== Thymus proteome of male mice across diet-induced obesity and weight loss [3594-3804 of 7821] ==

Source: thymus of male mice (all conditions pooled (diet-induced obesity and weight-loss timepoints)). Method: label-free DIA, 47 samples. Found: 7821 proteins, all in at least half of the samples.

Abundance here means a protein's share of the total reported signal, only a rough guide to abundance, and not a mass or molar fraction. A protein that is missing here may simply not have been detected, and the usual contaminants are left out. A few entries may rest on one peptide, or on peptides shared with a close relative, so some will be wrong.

- Lyn – Tyrosine-protein kinase Lyn  23 ppm
- Fdx1 – Adrenodoxin, mitochondrial  23 ppm
- Rif1 – Telomere-associated protein RIF1  23 ppm
- Tmx4 – Thioredoxin-related transmembrane protein 4  23 ppm
- Wdhd1 – WD repeat and HMG-box DNA-binding protein 1  23 ppm
- H2-T23 – H-2 class I histocompatibility antigen, D-37 alpha chain  23 ppm
- Hectd1 – E3 ubiquitin-protein ligase HECTD1  23 ppm
- Gadd45gip1 – Large ribosomal subunit protein mL64  23 ppm
- H2bc1 – Histone H2B type 1-A  23 ppm, detected in 41 of 47
- Entpd1 – Ectonucleoside triphosphate diphosphohydrolase 1  23 ppm
- Clcc1 – Chloride channel CLIC-like protein 1  23 ppm
- Bcl7a – B-cell CLL/lymphoma 7 protein family member A  23 ppm
- Psmd10 – 26S proteasome non-ATPase regulatory subunit 10  23 ppm
- Arr3 – Arrestin-C  23 ppm
- Mmrn1 – Multimerin-1  23 ppm
- Art3 – Ecto-ADP-ribosyltransferase 3  23 ppm, detected in 42 of 47
- Cd1d1 – Antigen-presenting glycoprotein CD1d1  23 ppm
- P01843 – Ig lambda-1 chain C region  23 ppm
- Tox – Thymocyte selection-associated high mobility group box protein TOX  23 ppm
- Mrpl41 – Large ribosomal subunit protein mL41  23 ppm
- Exosc7 – Exosome complex exonuclease RRP42  23 ppm
- Il4i1 – L-amino-acid oxidase  22 ppm
- Rdh14 – Retinol dehydrogenase 14  22 ppm
- Rps6kb1 – Ribosomal protein S6 kinase beta-1  22 ppm
- Epg5 – Ectopic P granules protein 5 homolog  22 ppm
- Mpv17 – Mitochondrial inner membrane protein Mpv17  22 ppm
- Rtn3 – Reticulon-3  22 ppm
- Smdt1 – Essential MCU regulator, mitochondrial  22 ppm
- Coq6 – Ubiquinone biosynthesis monooxygenase COQ6, mitochondrial  22 ppm
- P18528 – Ig heavy chain V region 6.96  22 ppm, detected in 42 of 47
- Apoc1 – Apolipoprotein C-I  22 ppm
- Polr2l – DNA-directed RNA polymerases I, II, and III subunit RPABC5  22 ppm
- Ints11 – Integrator complex subunit 11  22 ppm
- Taok1 – Serine/threonine-protein kinase TAO1  22 ppm
- Fam136a – Protein FAM136A  22 ppm
- Ube2b – Ubiquitin-conjugating enzyme E2 B  22 ppm
- Rabggta – Geranylgeranyl transferase type-2 subunit alpha  22 ppm
- Cmah – Cytidine monophosphate-N-acetylneuraminic acid hydroxylase  22 ppm
- Cryz – Quinone oxidoreductase  22 ppm
- Cip2a – Protein CIP2A  22 ppm
- Imp3 – U3 small nucleolar ribonucleoprotein protein IMP3  22 ppm
- Rexo4 – RNA exonuclease 4  22 ppm
- Vps33b – Vacuolar protein sorting-associated protein 33B  22 ppm
- Mrpl28 – Large ribosomal subunit protein bL28m  22 ppm
- Pdlim7 – PDZ and LIM domain protein 7  22 ppm
- Limk1 – LIM domain kinase 1  22 ppm
- Arpp21 – cAMP-regulated phosphoprotein 21  22 ppm
- Pkp3 – Plakophilin-3  22 ppm
- Ddx27 – Probable ATP-dependent RNA helicase DDX27  22 ppm
- Mrpl49 – Large ribosomal subunit protein mL49  22 ppm
- Gtf3c5 – General transcription factor 3C polypeptide 5  22 ppm
- Akr1b7 – Aldo-keto reductase family 1 member B7  22 ppm
- Sephs2 – Selenide, water dikinase 2  22 ppm
- Cdk4 – Cyclin-dependent kinase 4  22 ppm
- Txnl4a – Thioredoxin-like protein 4A  22 ppm
- Mapkapk2 – MAP kinase-activated protein kinase 2  22 ppm
- Prex1 – Phosphatidylinositol 3,4,5-trisphosphate-dependent Rac exchanger 1 protein  22 ppm
- Emc10 – ER membrane protein complex subunit 10  22 ppm
- Mboat7 – Membrane-bound acylglycerophosphatidylinositol O-acyltransferase MBOAT7  22 ppm
- Ythdc1 – YTH domain-containing protein 1  22 ppm
- Ranbp9 – Ran-binding protein 9  22 ppm
- Ncaph2 – Condensin-2 complex subunit H2  22 ppm
- Gaa – Lysosomal alpha-glucosidase  22 ppm
- Chrac1 – Chromatin accessibility complex protein 1  22 ppm
- Alkbh7 – Alpha-ketoglutarate-dependent dioxygenase alkB homolog 7, mitochondrial  22 ppm, detected in 45 of 47
- Bod1 – Biorientation of chromosomes in cell division protein 1  22 ppm
- Saraf – Store-operated calcium entry-associated regulatory factor  22 ppm
- Ciao1 – Probable cytosolic iron-sulfur protein assembly protein CIAO1  22 ppm
- Endog – Endonuclease G, mitochondrial  22 ppm
- Dhcr24 – Delta(24)-sterol reductase  22 ppm
- Pnpo – Pyridoxine-5'-phosphate oxidase  22 ppm
- Ldah – Lipid droplet-associated hydrolase  22 ppm
- Cdca7 – Cell division cycle-associated protein 7  22 ppm
- Brd7 – Bromodomain-containing protein 7  22 ppm
- Brms1l – Breast cancer metastasis-suppressor 1-like protein  22 ppm, detected in 45 of 47
- Tubgcp3 – Gamma-tubulin complex component 3  22 ppm
- Ntan1 – Protein N-terminal asparagine amidohydrolase  22 ppm
- Tk2 – Thymidine kinase 2, mitochondrial  22 ppm
- Dcp1a – mRNA-decapping enzyme 1A  22 ppm
- Tprkb – EKC/KEOPS complex subunit Tprkb  22 ppm
- Mrpl23 – Large ribosomal subunit protein uL23m  22 ppm
- Pals2 – Protein PALS2  22 ppm
- Ptpn23 – Tyrosine-protein phosphatase non-receptor type 23  22 ppm
- Ivns1abp – Influenza virus NS1A-binding protein homolog  22 ppm
- Timm8b – Mitochondrial import inner membrane translocase subunit Tim8 B  22 ppm
- Maz – Myc-associated zinc finger protein  22 ppm
- Sirt7 – NAD-dependent protein deacetylase sirtuin-7  22 ppm
- Agt – Angiotensinogen  22 ppm
- Abcg1 – ATP-binding cassette sub-family G member 1  22 ppm
- Wdr48 – WD repeat-containing protein 48  22 ppm
- Gosr1 – Golgi SNAP receptor complex member 1  22 ppm
- Isca2 – Iron-sulfur cluster assembly 2 homolog, mitochondrial  22 ppm
- Incenp – Inner centromere protein  22 ppm
- Nkap – NF-kappa-B-activating protein  22 ppm
- Gtf2e2 – General transcription factor IIE subunit 2  22 ppm
- Tom1 – Target of Myb1 membrane trafficking protein  22 ppm
- Lrrc8c – Volume-regulated anion channel subunit LRRC8C  22 ppm
- Mrpl55 – Large ribosomal subunit protein mL55  22 ppm
- Scamp1 – Secretory carrier-associated membrane protein 1  22 ppm
- Mob3a – MOB kinase activator 3A  22 ppm
- Eif4ebp2 – Eukaryotic translation initiation factor 4E-binding protein 2  22 ppm
- Pdpk1 – 3-phosphoinositide-dependent protein kinase 1  22 ppm
- Ppp2cb – Serine/threonine-protein phosphatase 2A catalytic subunit beta isoform  22 ppm, detected in 41 of 47
- Angptl2 – Angiopoietin-related protein 2  22 ppm, detected in 42 of 47
- Rap2b – Ras-related protein Rap-2b  22 ppm
- Snap29 – Synaptosomal-associated protein 29  22 ppm
- Eif2ak2 – Interferon-induced, double-stranded RNA-activated protein kinase  22 ppm
- Znf830 – Zinc finger protein 830  22 ppm
- Plekhf2 – Pleckstrin homology domain-containing family F member 2  22 ppm
- Dtd1 – D-aminoacyl-tRNA deacylase 1  22 ppm
- Maip1 – m-AAA protease-interacting protein 1, mitochondrial  22 ppm
- Carnmt1 – Carnosine N-methyltransferase  22 ppm
- Tbp – TATA-box-binding protein  22 ppm
- Rftn1 – Raftlin  21 ppm
- Gins3 – DNA replication complex GINS protein PSF3  21 ppm
- Trpv2 – Transient receptor potential cation channel subfamily V member 2  21 ppm
- Trac – T-cell receptor alpha chain constant  21 ppm
- Alkbh5 – RNA demethylase ALKBH5  21 ppm
- Sde2 – Splicing regulator SDE2  21 ppm
- Mrpl19 – Large ribosomal subunit protein bL19m  21 ppm
- Cdk7 – Cyclin-dependent kinase 7  21 ppm
- Bicd2 – Protein bicaudal D homolog 2  21 ppm
- D8Ertd738e – Leydig cell tumor 10 kDa protein homolog  21 ppm
- Cdyl2 – Chromodomain Y-like protein 2  21 ppm
- Kif2c – Kinesin-like protein KIF2C  21 ppm
- Cdh5 – Cadherin-5  21 ppm
- Slc31a1 – High affinity copper uptake protein 1  21 ppm
- Ssna1 – Microtubule nucleation factor SSNA1  21 ppm
- Prx – Periaxin  21 ppm, detected in 41 of 47
- Polr2d – DNA-directed RNA polymerase II subunit RPB4  21 ppm
- Adissp – Adipose-secreted signaling protein  21 ppm
- Pcsk4 – Proprotein convertase subtilisin/kexin type 4  21 ppm, detected in 46 of 47
- Sod3 – Extracellular superoxide dismutase [Cu-Zn]  21 ppm
- Pip4p1 – Type 1 phosphatidylinositol 4,5-bisphosphate 4-phosphatase  21 ppm
- Mavs – Mitochondrial antiviral-signaling protein  21 ppm
- Exoc2 – Exocyst complex component 2  21 ppm
- Plxnb2 – Plexin-B2  21 ppm
- Morc3 – MORC family CW-type zinc finger protein 3  21 ppm
- Cdca8 – Borealin  21 ppm
- Braf – Serine/threonine-protein kinase B-raf  21 ppm
- H2ac20/Hist2h2aa1 – Histone H2A type 2-C  21 ppm, detected in 44 of 47
- Hbs1l – HBS1-like protein  21 ppm
- Vmp1 – Vacuole membrane protein 1  21 ppm
- Bpnt2 – Golgi-resident adenosine 3',5'-bisphosphate 3'-phosphatase  21 ppm
- Trim56 – E3 ubiquitin-protein ligase TRIM56  21 ppm
- Jakmip1 – Janus kinase and microtubule-interacting protein 1  21 ppm
- Mfge8 – Lactadherin  21 ppm
- Sell – L-selectin  21 ppm
- Lamtor2 – Ragulator complex protein LAMTOR2  21 ppm
- Mea1 – Male-enhanced antigen 1  21 ppm
- Q3U6N9 – UPF0488 protein C8orf33 homolog  21 ppm
- Kif15 – Kinesin-like protein KIF15  21 ppm
- Zc3hav1l – Zinc finger CCCH-type antiviral protein 1-like  21 ppm, detected in 44 of 47
- Slc35b4 – Nucleotide sugar transporter SLC35B4  21 ppm, detected in 46 of 47
- Epn1 – Epsin-1  21 ppm
- Kin – DNA/RNA-binding protein KIN17  21 ppm
- Tmed3 – Transmembrane emp24 domain-containing protein 3  21 ppm
- Lclat1 – Lysocardiolipin acyltransferase 1  21 ppm
- Commd3 – COMM domain-containing protein 3  21 ppm
- Golga2 – Golgin subfamily A member 2  21 ppm
- Golph3 – Golgi phosphoprotein 3  21 ppm
- Cyld – Ubiquitin carboxyl-terminal hydrolase CYLD  21 ppm
- Cdc42se2 – CDC42 small effector protein 2  21 ppm
- Plin4 – Perilipin-4  21 ppm
- Pou2f3 – POU domain, class 2, transcription factor 3  21 ppm
- Cog5 – Conserved oligomeric Golgi complex subunit 5  21 ppm
- Ubxn6 – UBX domain-containing protein 6  21 ppm
- Rcl1 – RNA 3'-terminal phosphate cyclase-like protein  21 ppm
- Tubgcp2 – Gamma-tubulin complex component 2  21 ppm
- Rb1 – Retinoblastoma-associated protein  21 ppm
- Rpp25l – Ribonuclease P protein subunit p25-like protein  21 ppm
- Gigyf2 – GRB10-interacting GYF protein 2  21 ppm
- Arfgap1 – ADP-ribosylation factor GTPase-activating protein 1  21 ppm
- Dvl2 – Segment polarity protein dishevelled homolog DVL-2  21 ppm
- Lad1 – Ladinin-1  21 ppm
- Amacr – Alpha-methylacyl-CoA racemase  21 ppm
- Tmem70 – Transmembrane protein 70, mitochondrial  21 ppm
- Tbrg4 – FAST kinase domain-containing protein 4  21 ppm
- Vps45 – Vacuolar protein sorting-associated protein 45  21 ppm
- Tex10 – Testis-expressed protein 10  21 ppm
- Tnpo2 – Transportin-2  21 ppm
- Atxn2 – Ataxin-2  21 ppm
- Baiap2 – BAR/IMD domain-containing adapter protein 2  21 ppm
- Cops7a – COP9 signalosome complex subunit 7a  21 ppm
- Ptdss1 – Phosphatidylserine synthase 1  21 ppm
- Sdcbp – Syntenin-1  21 ppm
- Itsn2 – Intersectin-2  21 ppm
- Dgcr8 – Microprocessor complex subunit DGCR8  21 ppm
- Trappc11 – Trafficking protein particle complex subunit 11  21 ppm
- Wdr91 – WD repeat-containing protein 91  21 ppm
- Iglc2 – Ig lambda-2 chain C region  21 ppm
- Snrnp27 – U4/U6.U5 small nuclear ribonucleoprotein 27 kDa protein  21 ppm
- Rmnd5a – E3 ubiquitin-protein ligase RMND5A  21 ppm
- Cldn4 – Claudin-4  21 ppm
- Ubr5 – E3 ubiquitin-protein ligase UBR5  21 ppm
- Prkag1 – 5'-AMP-activated protein kinase subunit gamma-1  21 ppm
- Utp6 – U3 small nucleolar RNA-associated protein 6 homolog  21 ppm
- Dusp23 – Dual specificity protein phosphatase 23  20 ppm
- Msh3 – DNA mismatch repair protein Msh3  20 ppm
- Sema4d – Semaphorin-4D  20 ppm
- Gbp3 – Guanylate-binding protein 3  20 ppm
- Casp2 – Caspase-2  20 ppm
- Tradd – Tumor necrosis factor receptor type 1-associated DEATH domain protein  20 ppm
- Apip – Methylthioribulose-1-phosphate dehydratase  20 ppm
- Scgb1a1 – Uteroglobin  20 ppm
- Nemf – Ribosome quality control complex subunit NEMF  20 ppm
- Ifitm2 – Interferon-induced transmembrane protein 2  20 ppm
- Col5a2 – Collagen alpha-2(V) chain  20 ppm
- Myo6 – Unconventional myosin-VI  20 ppm
- Cth – Cystathionine gamma-lyase  20 ppm
- Paox – Peroxisomal N(1)-acetyl-spermine/spermidine oxidase  20 ppm